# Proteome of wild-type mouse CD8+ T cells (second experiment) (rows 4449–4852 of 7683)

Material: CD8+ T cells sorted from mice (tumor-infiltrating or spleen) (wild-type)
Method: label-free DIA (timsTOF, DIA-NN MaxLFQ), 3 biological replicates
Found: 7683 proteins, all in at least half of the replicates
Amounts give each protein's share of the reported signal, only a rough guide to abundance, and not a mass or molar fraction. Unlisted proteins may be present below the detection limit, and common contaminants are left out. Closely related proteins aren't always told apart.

rank,gene,protein_name,abundance (ppm)
4449,Clpb,Mitochondrial disaggregase,33
4450,Sap30bp,SAP30-binding protein,33
4451,Spns1,Protein spinster homolog 1,33
4452,Babam1,BRISC and BRCA1-A complex member 1,33
4453,Ggct,Gamma-glutamylcyclotransferase,33
4454,Sap30l,Histone deacetylase complex subunit SAP30L,33
4455,Tmem87a,Transmembrane protein 87A,33
4456,Gstk1,Glutathione S-transferase kappa 1,33
4457,Q8R3Y5,Uncharacterized protein C19orf47 homolog,33
4458,9930111J21Rik1,RIKEN cDNA 9930111J21 gene 1,33
4459,Glul,Glutamine synthetase,33
4460,Cog1,Conserved oligomeric Golgi complex subunit 1,33
4461,Dmap1,DNA methyltransferase 1-associated protein 1,33
4462,Cers5,Ceramide synthase 5,33
4463,Taf7,Transcription initiation factor TFIID subunit 7,33
4464,Tcf7,Transcription factor 7,33
4465,Tbc1d10c,Carabin,33
4466,Ocrl,Inositol polyphosphate 5-phosphatase OCRL,33
4467,Rictor,Rapamycin-insensitive companion of mTOR,33
4468,Gna11,Guanine nucleotide-binding protein subunit alpha-11,33
4469,Tmem11,"Transmembrane protein 11, mitochondrial",33
4470,Prpf39,Pre-mRNA-processing factor 39,33
4471,Amfr,E3 ubiquitin-protein ligase AMFR,33
4472,Glrx,Glutaredoxin-1,33
4473,Mrps15,Small ribosomal subunit protein uS15m,33
4474,Phldb1,Pleckstrin homology-like domain family B member 1,33
4475,Slc4a2,Anion exchange protein 2,33
4476,Cpe,Carboxypeptidase E,33
4477,Asrgl1,Isoaspartyl peptidase/L-asparaginase,33
4478,Armc6,Armadillo repeat-containing protein 6,33
4479,Clpx,"ATP-dependent clpX-like chaperone, mitochondrial",33
4480,Kin,DNA/RNA-binding protein KIN17,33
4481,Tnpo2,Transportin-2,32
4482,Psmf1,Proteasome inhibitor PI31 subunit,32
4483,Pom121,Nuclear envelope pore membrane protein POM 121,32
4484,Cmtm4,CKLF-like MARVEL transmembrane domain-containing protein 4,32
4485,Map2k6,Dual specificity mitogen-activated protein kinase kinase 6,32
4486,Sacs,Sacsin,32
4487,Rab23,Ras-related protein Rab-23,32
4488,Ncapd3,Condensin-2 complex subunit D3,32
4489,Ptgs2,Prostaglandin G/H synthase 2,32
4490,Aagab,Alpha- and gamma-adaptin-binding protein p34,32
4491,Uevld,Ubiquitin-conjugating enzyme E2 variant 3,32
4492,Fgd3,"FYVE, RhoGEF and PH domain-containing protein 3",32
4493,Cltb,Clathrin light chain B,32
4494,Polg2,DNA polymerase subunit gamma-2,32
4495,Slc30a1,Proton-coupled zinc antiporter SLC30A1,32
4496,Gle1,mRNA export factor GLE1,32
4497,Llgl1,Lethal(2) giant larvae protein homolog 1,32
4498,Galnt6,Polypeptide N-acetylgalactosaminyltransferase 6,32
4499,Mbtd1,MBT domain-containing protein 1,32
4500,Apoa4,Apolipoprotein A-IV,32
4501,Trim65,E3 ubiquitin-protein ligase TRIM65,32
4502,Qpctl,Glutaminyl-peptide cyclotransferase-like protein,32
4503,Srpk2,SRSF protein kinase 2,32
4504,Cdk14,Cyclin-dependent kinase 14,32
4505,Nxt1,NTF2-related export protein 1,32
4506,Bckdha,"2-oxoisovalerate dehydrogenase subunit alpha, mitochondrial",32
4507,Nxn,Nucleoredoxin,32
4508,Armc1,Armadillo repeat-containing protein 1,32
4509,Vamp4,Vesicle-associated membrane protein 4,32
4510,Gpkow,G-patch domain and KOW motifs-containing protein,32
4511,Slc1a4,Neutral amino acid transporter A,32
4512,Pnpla6,Patatin-like phospholipase domain-containing protein 6,32
4513,Crtap,Cartilage-associated protein,32
4514,Tyw1,S-adenosyl-L-methionine-dependent tRNA 4-demethylwyosine synthase TYW1,32
4515,Ddx41,Probable ATP-dependent RNA helicase DDX41,32
4516,Rab12,Ras-related protein Rab-12,32
4517,Wdr83,WD repeat domain-containing protein 83,32
4518,Mrpl53,Large ribosomal subunit protein mL53,32
4519,Cd109,CD109 antigen,32
4520,Mrpl27,Large ribosomal subunit protein bL27m,32
4521,Fgg,Fibrinogen gamma chain,32
4522,Smarcd1,SWI/SNF-related matrix-associated actin-dependent regulator of chromatin subfamily D member 1,32
4523,Ensa,Alpha-endosulfine,32
4524,Pgap1,GPI inositol-deacylase,32
4525,Maea,E3 ubiquitin-protein transferase MAEA,32
4526,Rtkn,Rhotekin,32
4527,Tubb3,Tubulin beta-3 chain,32
4528,Usf2,Upstream stimulatory factor 2,32
4529,Ccz1,Vacuolar fusion protein CCZ1 homolog,32
4530,Acap1,"Arf-GAP with coiled-coil, ANK repeat and PH domain-containing protein 1",32
4531,Als2,Alsin,32
4532,Mib1,E3 ubiquitin-protein ligase MIB1,32
4533,Lyz1,Lysozyme C-1,32
4534,Men1,Menin,32
4535,Rbm6,RNA binding motif protein 6,32
4536,Supt4h1a/Supt4h1b,Transcription elongation factor SPT4-A,32
4537,Mtmr9,Myotubularin-related protein 9,32
4538,Wdr76,WD repeat-containing protein 76,32
4539,Skap1,Src kinase-associated phosphoprotein 1,32
4540,Rab3d,Ras-related protein Rab-3D,32
4541,Acss1,"Acetyl-coenzyme A synthetase 2-like, mitochondrial",32
4542,Mtss1,Protein MTSS 1,32
4543,Jmjd6,Bifunctional arginine demethylase and lysyl-hydroxylase JMJD6,32
4544,Krr1,KRR1 small subunit processome component homolog,31
4545,Eapp,E2F-associated phosphoprotein,31
4546,Bsdc1,BSD domain-containing protein 1,31
4547,Ttc13,Tetratricopeptide repeat domain 13,31
4548,Smg8,Nonsense-mediated mRNA decay factor SMG8,31
4549,Cnot3,CCR4-NOT transcription complex subunit 3,31
4550,Taf9,Transcription initiation factor TFIID subunit 9,31
4551,Gpr107,Protein GPR107,31
4552,Sirt5,"NAD-dependent protein deacylase sirtuin-5, mitochondrial",31
4553,Ubqln4,Ubiquilin-4,31
4554,Hsdl2,Hydroxysteroid dehydrogenase-like protein 2,31
4555,Pde6d,"Retinal rod rhodopsin-sensitive cGMP 3',5'-cyclic phosphodiesterase subunit delta",31
4556,Ablim1,Actin-binding LIM protein 1,31
4557,Maz,Myc-associated zinc finger protein,31
4558,Fbxo28,F-box only protein 28,31
4559,Usp19,Ubiquitin carboxyl-terminal hydrolase 19,31
4560,Pdcd2l,Programmed cell death protein 2-like,31
4561,Agfg2,Arf-GAP domain and FG repeat-containing protein 2,31
4562,Fbxo42,F-box only protein 42,31
4563,Kif16b,Kinesin-like protein KIF16B,31
4564,Ncdn,Neurochondrin,31
4565,Enah,Protein enabled homolog,31
4566,Snx33,Sorting nexin-33,31
4567,Fosl1,Fos-related antigen 1,31
4568,Gde1,Glycerophosphodiester phosphodiesterase 1,31
4569,Ikbke,Inhibitor of nuclear factor kappa-B kinase subunit epsilon,31
4570,Cd200,OX-2 membrane glycoprotein,31
4571,Dus2,tRNA-dihydrouridine(20) synthase [NAD(P)+]-like,31
4572,Rnaseh2a,Ribonuclease H2 subunit A,31
4573,Polr1f,DNA-directed RNA polymerase I subunit RPA43,31
4574,Recql,ATP-dependent DNA helicase Q1,31
4575,Ap5b1,AP-5 complex subunit beta-1,31
4576,Sf3b5,Splicing factor 3B subunit 5,31
4577,Polr1b,DNA-directed RNA polymerase I subunit RPA2,31
4578,Fut8,"Alpha-(1,6)-fucosyltransferase",31
4579,Slc66a3,Solute carrier family 66 member 3,31
4580,Trim3,Tripartite motif-containing protein 3,31
4581,Pik3cb,"Phosphatidylinositol 4,5-bisphosphate 3-kinase catalytic subunit beta isoform",31
4582,Tamm41,"Phosphatidate cytidylyltransferase, mitochondrial",31
4583,Rpp38,Ribonuclease P protein subunit p38,31
4584,Fblim1,Filamin-binding LIM protein 1,31
4585,Dcaf13,DDB1- and CUL4-associated factor 13,31
4586,Ddx10,Probable ATP-dependent RNA helicase DDX10,31
4587,Maip1,"m-AAA protease-interacting protein 1, mitochondrial",31
4588,Galc,Galactocerebrosidase,31
4589,Eif2ak4,eIF-2-alpha kinase GCN2,31
4590,Ccm2,Cerebral cavernous malformations protein 2 homolog,31
4591,Rngtt,mRNA-capping enzyme,31
4592,Lrp1b,Low-density lipoprotein receptor-related protein 1B,31
4593,Aldh1l1,Cytosolic 10-formyltetrahydrofolate dehydrogenase,31
4594,Pycr1,"Pyrroline-5-carboxylate reductase 1, mitochondrial",31
4595,Mcam,Cell surface glycoprotein MUC18,31
4596,Mterf2,"Transcription termination factor 2, mitochondrial",31
4597,Rnf113a2,Ring finger protein 113A2,31
4598,Arhgap9,ArhGAP9,31
4599,Peds1,Plasmanylethanolamine desaturase 1,31
4600,Tprg1l,Tumor protein p63-regulated gene 1-like protein,31
4601,Ngly1,Peptide-N(4)-(N-acetyl-beta-glucosaminyl)asparagine amidase,31
4602,Dars2,"Aspartate--tRNA ligase, mitochondrial",31
4603,Akap11,A kinase anchor protein 11,31
4604,Cebpz,CCAAT/enhancer-binding protein zeta,31
4605,Taf6l,TAF6-like RNA polymerase II p300/CBP-associated factor-associated factor 65 kDa subunit 6L,31
4606,Wiz,Protein Wiz,31
4607,Ehbp1,EH domain-binding protein 1,31
4608,Cnot11,CCR4-NOT transcription complex subunit 11,31
4609,Bltp1,Bridge-like lipid transfer protein family member 1,31
4610,Atp6v0a2,V-type proton ATPase 116 kDa subunit a 2,31
4611,Arih2,E3 ubiquitin-protein ligase ARIH2,31
4612,Pals2,Protein PALS2,31
4613,Ptpro,Receptor-type tyrosine-protein phosphatase O,31
4614,Mideas,Mitotic deacetylase associated SANT domain protein,31
4615,Helz2,3'-5' exoribonuclease HELZ2,31
4616,Trmt10c,tRNA methyltransferase 10 homolog C,31
4617,Sp1,Transcription factor Sp1,31
4618,St6gal1,"Beta-galactoside alpha-2,6-sialyltransferase 1",31
4619,Gosr2,Golgi SNAP receptor complex member 2,31
4620,Adgre5,Adhesion G protein-coupled receptor E5,31
4621,Gnb4,Guanine nucleotide-binding protein subunit beta-4,31
4622,Impact,Protein IMPACT,31
4623,Naaa,N-acylethanolamine-hydrolyzing acid amidase,31
4624,Mthfsl,5-formyltetrahydrofolate cyclo-ligase,31
4625,Trip10,Cdc42-interacting protein 4,31
4626,Map3k20,Mitogen-activated protein kinase kinase kinase 20,31
4627,Med17,Mediator of RNA polymerase II transcription subunit 17,31
4628,Dhrs13,Dehydrogenase/reductase SDR family member 13,31
4629,Guf1,"Translation factor Guf1, mitochondrial",31
4630,Ankrd13c,Ankyrin repeat domain-containing protein 13C,31
4631,Rasal2,RAS protein activator like 2,31
4632,Setd7,Histone-lysine N-methyltransferase SETD7,31
4633,Wdr55,WD repeat-containing protein 55,30
4634,Tia1,Cytotoxic granule associated RNA binding protein TIA1,30
4635,Spin1,Spindlin-1,30
4636,Gmeb2,Glucocorticoid modulatory element-binding protein 2,30
4637,Mtg1,Mitochondrial ribosome-associated GTPase 1,30
4638,Wdr45,WD repeat domain phosphoinositide-interacting protein 4,30
4639,Fbxw11,F-box/WD repeat-containing protein 11,30
4640,Arhgef10l,Rho guanine nucleotide exchange factor 10-like protein,30
4641,Cetn2,Centrin-2,30
4642,Vrk2,Serine/threonine-protein kinase VRK2,30
4643,Cnot9,CCR4-NOT transcription complex subunit 9,30
4644,Zc3h12a,Endoribonuclease ZC3H12A,30
4645,Wipi1,WD repeat domain phosphoinositide-interacting protein 1,30
4646,Gga3,ADP-ribosylation factor-binding protein GGA3,30
4647,Helb,DNA helicase B,30
4648,Iigp1c,Interferon inducible GTPase 1C,30
4649,Sap130,Histone deacetylase complex subunit SAP130,30
4650,Kdm2a,Lysine-specific demethylase 2A,30
4651,Pirb,Paired immunoglobulin-like receptor B,30
4652,Carmil1,F-actin-uncapping protein LRRC16A,30
4653,Cog3,Conserved oligomeric Golgi complex subunit 3,30
4654,Tigar,"Fructose-2,6-bisphosphatase TIGAR",30
4655,Mbip,MAP3K12-binding inhibitory protein 1,30
4656,Spg11,Spatacsin,30
4657,Marchf5,E3 ubiquitin-protein ligase MARCHF5,30
4658,Tada1,Transcriptional adapter 1,30
4659,Ipo13,Importin-13,30
4660,Ints6,Integrator complex subunit 6,30
4661,Gimap5,GTPase IMAP family member 5,30
4662,Pde12,"2',5'-phosphodiesterase 12",30
4663,Ypel5,Protein yippee-like 5,30
4664,Plcg1,"1-phosphatidylinositol 4,5-bisphosphate phosphodiesterase gamma-1",30
4665,Hmgcr,3-hydroxy-3-methylglutaryl-coenzyme A reductase,30
4666,Slc27a1,Long-chain fatty acid transport protein 1,30
4667,Med1,Mediator of RNA polymerase II transcription subunit 1,30
4668,Fmn1,Formin-1,30
4669,Lrrc57,Leucine-rich repeat-containing protein 57,30
4670,Tmem106b,Transmembrane protein 106B,30
4671,Serpinb8,Serpin B8,30
4672,Polr3b,DNA-directed RNA polymerase III subunit RPC2,30
4673,Wdr70,WD repeat-containing protein 70,30
4674,Cdk5rap1,Mitochondrial tRNA methylthiotransferase CDK5RAP1,30
4675,Cemip2,Cell surface hyaluronidase,30
4676,Ak9,Adenylate kinase 9,30
4677,Med24,Mediator of RNA polymerase II transcription subunit 24,30
4678,Nop53,Ribosome biogenesis protein NOP53,30
4679,Asf1a,Histone chaperone ASF1A,30
4680,Ppip5k2,Inositol hexakisphosphate and diphosphoinositol-pentakisphosphate kinase 2,30
4681,Atad2,ATPase family AAA domain-containing protein 2,30
4682,Polr1c,DNA-directed RNA polymerases I and III subunit RPAC1,30
4683,Irf2,Interferon regulatory factor 2,30
4684,Rab24,Ras-related protein Rab-24,30
4685,Wdr44,WD repeat-containing protein 44,30
4686,Max,Protein max,30
4687,Abcb10,"ATP-binding cassette sub-family B member 10, mitochondrial",30
4688,Afg3l1,Mitochondrial inner membrane m-AAA protease component AFG3L1,30
4689,Epm2aip1,EPM2A-interacting protein 1,30
4690,Pxk,PX domain-containing protein kinase-like protein,30
4691,Sik3,Serine/threonine-protein kinase SIK3,30
4692,Serpina1b,Alpha-1-antitrypsin 1-2,30
4693,Pard3,Partitioning defective 3 homolog,30
4694,Suds3,Sin3 histone deacetylase corepressor complex component SDS3,30
4695,Suz12,Polycomb protein Suz12,30
4696,Smg6,Telomerase-binding protein EST1A,30
4697,Chkb,Choline/ethanolamine kinase,30
4698,Mettl14,N(6)-adenosine-methyltransferase non-catalytic subunit METTL14,30
4699,Lin9,Protein lin-9 homolog,30
4700,Sars2,"Serine--tRNA ligase, mitochondrial",30
4701,Slc5a3,Sodium/myo-inositol cotransporter,30
4702,Wdr20,WD repeat-containing protein 20,30
4703,Lcmt1,Leucine carboxyl methyltransferase 1,30
4704,Rnf14,E3 ubiquitin-protein ligase RNF14,30
4705,Gprc5a,Retinoic acid-induced protein 3,30
4706,Dip2c,Disco interacting protein 2 homolog C,30
4707,Prkcq,Protein kinase C theta type,30
4708,Cd101,Immunoglobulin superfamily member 2,30
4709,Mrps35,Small ribosomal subunit protein mS35,30
4710,Gamt,Guanidinoacetate N-methyltransferase,30
4711,Tor4a,Torsin-4A,30
4712,Col6a3,Collagen alpha-3(VI) chain,30
4713,Csnk1g3,Casein kinase I isoform gamma-3,30
4714,Ecsit,"Evolutionarily conserved signaling intermediate in Toll pathway, mitochondrial",29
4715,Fxn,"Frataxin, mitochondrial",29
4716,Tsc22d4,TSC22 domain family protein 4,29
4717,Pfkfb3,"6-phosphofructo-2-kinase/fructose-2,6-biphosphatase 3",29
4718,Mrtfa,Myocardin-related transcription factor A,29
4719,Ica1,Islet cell autoantigen 1,29
4720,Tbck,TBC domain-containing protein kinase-like protein,29
4721,Cog6,Conserved oligomeric Golgi complex subunit 6,29
4722,Rab2b,Ras-related protein Rab-2B,29
4723,Rbbp6,E3 ubiquitin-protein ligase RBBP6,29
4724,Themis,Protein THEMIS,29
4725,Mtmr10,Myotubularin-related protein 10,29
4726,Prxl2c,Peroxiredoxin-like 2C,29
4727,Akt1s1,Proline-rich AKT1 substrate 1,29
4728,Lat2,Linker for activation of T-cells family member 2,29
4729,Pakap,PALM2-AKAP2 fusion protein,29
4730,Gab1,GRB2-associated-binding protein 1,29
4731,Cd3g,T-cell surface glycoprotein CD3 gamma chain,29
4732,Kri1,Protein KRI1 homolog,29
4733,Tmbim1,Protein lifeguard 3,29
4734,Nelfcd,Negative elongation factor D,29
4735,Slfn1,Schlafen family member 1,29
4736,Tmem106a,Transmembrane protein 106A,29
4737,Gtf3c3,"General transcription factor IIIC, polypeptide 3",29
4738,Dhx34,Probable ATP-dependent RNA helicase DHX34,29
4739,Mgp,Matrix Gla protein,29
4740,Ptk2,Focal adhesion kinase 1,29
4741,Sugp2,SURP and G-patch domain-containing protein 2,29
4742,Snx15,Sorting nexin-15,29
4743,Pak4,Serine/threonine-protein kinase PAK 4,29
4744,Limd1,LIM domain-containing protein 1,29
4745,Loxl3,Lysyl oxidase homolog 3,29
4746,Ythdf1,YTH domain-containing family protein 1,29
4747,Taf1,Transcription initiation factor TFIID subunit 1,29
4748,Atp11b,Phospholipid-transporting ATPase IF,29
4749,Fbxo3,F-box only protein 3,29
4750,Stard3,StAR-related lipid transfer protein 3,29
4751,Mob2,MOB kinase activator 2,29
4752,Ndufaf7,"Protein arginine methyltransferase NDUFAF7, mitochondrial",29
4753,Cd36,Platelet glycoprotein 4,29
4754,Foxp1,Forkhead box protein P1,29
4755,Atxn3,Ataxin-3,29
4756,Aup1,Lipid droplet-regulating VLDL assembly factor AUP1,29
4757,Pole,DNA polymerase epsilon catalytic subunit A,29
4758,Tom1l2,TOM1-like protein 2,29
4759,Ehd3,EH domain-containing protein 3,29
4760,Ndufb5,"NADH dehydrogenase [ubiquinone] 1 beta subcomplex subunit 5, mitochondrial",29
4761,Pcif1,mRNA (2'-O-methyladenosine-N(6)-)-methyltransferase,29
4762,Zzz3,ZZ-type zinc finger-containing protein 3,29
4763,Rhob,Rho-related GTP-binding protein RhoB,29
4764,Nol10,Nucleolar protein 10,29
4765,Surf2,Surfeit locus protein 2,29
4766,Bicral,BRD4-interacting chromatin-remodeling complex-associated protein-like,29
4767,Tnfaip2,Tumor necrosis factor alpha-induced protein 2,29
4768,Atad2b,"ATPase family, AAA domain containing 2B",29
4769,Arhgef12,Rho guanine nucleotide exchange factor 12,29
4770,Keap1,Kelch-like ECH-associated protein 1,29
4771,Cln6,"Ceroid-lipofuscinosis, neuronal 6",29
4772,Gzma,Granzyme A,29
4773,Chm,Rab proteins geranylgeranyltransferase component A 1,29
4774,Bcar1,Breast cancer anti-estrogen resistance protein 1,29
4775,Brap,BRCA1-associated protein,29
4776,Clcn5,H(+)/Cl(-) exchange transporter 5,29
4777,Dnajc19,Mitochondrial import inner membrane translocase subunit TIM14,29
4778,Ccdc51,Mitochondrial potassium channel,29
4779,Erlec1,Endoplasmic reticulum lectin 1,29
4780,Scrn2,Secernin-2,29
4781,Ogfod3,2-oxoglutarate and iron-dependent oxygenase domain-containing protein 3,29
4782,Spout1,28S rRNA (uridine-N(3))-methyltransferase,29
4783,L2hgdh,"L-2-hydroxyglutarate dehydrogenase, mitochondrial",29
4784,Epha2,Ephrin type-A receptor 2,29
4785,Traf5,TNF receptor-associated factor 5,29
4786,Gbp6,Guanylate-binding protein 6,29
4787,Zdhhc13,Palmitoyltransferase ZDHHC13,29
4788,Dapl1,Death-associated protein-like 1,29
4789,Chchd1,Small ribosomal subunit protein mS37,29
4790,Hip1r,Huntingtin-interacting protein 1-related protein,29
4791,Nfyc,Nuclear transcription factor Y subunit gamma,29
4792,Tec,Tyrosine-protein kinase Tec,28
4793,Cmpk2,"UMP-CMP kinase 2, mitochondrial",28
4794,Sigmar1,Sigma non-opioid intracellular receptor 1,28
4795,Rrp7a,Ribosomal RNA-processing protein 7 homolog A,28
4796,Sdf4,45 kDa calcium-binding protein,28
4797,Ndufb11,"NADH dehydrogenase [ubiquinone] 1 beta subcomplex subunit 11, mitochondrial",28
4798,Lat,Linker for activation of T-cells family member 1,28
4799,Ubash3a,Ubiquitin-associated and SH3 domain-containing protein A,28
4800,Mcm3ap,Germinal-center associated nuclear protein,28
4801,Ttr,Transthyretin,28
4802,Aida,"Axin interactor, dorsalization-associated protein",28
4803,Lipe,Hormone-sensitive lipase,28
4804,Vps37a,Vacuolar protein sorting-associated protein 37A,28
4805,Rufy3,Protein RUFY3,28
4806,Ca9,Carbonic anhydrase 9,28
4807,Ddx51,ATP-dependent RNA helicase DDX51,28
4808,Vtn,Vitronectin,28
4809,Spryd7,SPRY domain-containing protein 7,28
4810,Hpx,Hemopexin,28
4811,Zfyve27,Protrudin,28
4812,Katnb1,Katanin p80 WD40 repeat-containing subunit B1,28
4813,Tk1,"Thymidine kinase, cytosolic",28
4814,Clcc1,Chloride channel CLIC-like protein 1,28
4815,Smg9,Nonsense-mediated mRNA decay factor SMG9,28
4816,Fam107b,Protein FAM107B,28
4817,Adam15,Disintegrin and metalloproteinase domain-containing protein 15,28
4818,Mrpl1,Large ribosomal subunit protein uL1m,28
4819,Retreg2,Reticulophagy regulator 2,28
4820,Fos,Protein c-Fos,28
4821,Bcl9,B-cell CLL/lymphoma 9 protein,28
4822,Rbfox2,RNA binding protein fox-1 homolog 2,28
4823,Stx16,Syntaxin-16,28
4824,Map3k4,Mitogen-activated protein kinase kinase kinase 4,28
4825,Ptges2,Prostaglandin E synthase 2,28
4826,Terf1,Telomeric repeat-binding factor 1,28
4827,Kif20a,Kinesin-like protein KIF20A,28
4828,Reps1,RalBP1-associated Eps domain-containing protein 1,28
4829,Slc27a4,Long-chain fatty acid transport protein 4,28
4830,Atp6ap2,Renin receptor,28
4831,Dhx16,Pre-mRNA-splicing factor ATP-dependent RNA helicase DHX16,28
4832,Tollip,Toll-interacting protein,28
4833,Nt5dc1,5'-nucleotidase domain-containing protein 1,28
4834,Hmgn3,High mobility group nucleosome-binding domain-containing protein 3,28
4835,Trmt10a,tRNA methyltransferase 10 homolog A,28
4836,Dlg3,Disks large homolog 3,28
4837,Bpgm,Bisphosphoglycerate mutase,28
4838,Tnrc6a,Trinucleotide repeat-containing gene 6A protein,28
4839,Stx18,Syntaxin-18,28
4840,Gdpd1,Lysophospholipase D GDPD1,28
4841,Mtmr3,"Phosphatidylinositol-3,5-bisphosphate 3-phosphatase MTMR3",28
4842,Epsti1,Epithelial-stromal interaction protein 1,28
4843,Chmp1a,Charged multivesicular body protein 1a,28
4844,Tbp,TATA-box-binding protein,28
4845,Maged1,Melanoma-associated antigen D1,28
4846,Malt1,Mucosa-associated lymphoid tissue lymphoma translocation protein 1 homolog,28
4847,Rmnd1,Required for meiotic nuclear division protein 1 homolog,28
4848,Cog2,Conserved oligomeric Golgi complex subunit 2,28
4849,Ascc1,Activating signal cointegrator 1 complex subunit 1,28
4850,Dgkz,Diacylglycerol kinase zeta,28
4851,Polr1a,DNA-directed RNA polymerase I subunit RPA1,28
4852,Pyroxd1,Pyridine nucleotide-disulfide oxidoreductase domain-containing protein 1,28